## Gcp-like domain-containing protein (LOC121108714) in Gallus gallus

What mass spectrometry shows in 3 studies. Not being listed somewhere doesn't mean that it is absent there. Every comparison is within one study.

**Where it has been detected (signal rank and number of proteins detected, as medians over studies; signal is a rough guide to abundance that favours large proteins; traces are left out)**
* liver | #2400 of 5300 (1 study)
* DT40 cells | #2200 of 4100 (1 study)
* brain | #2800 of 6300 (1 study)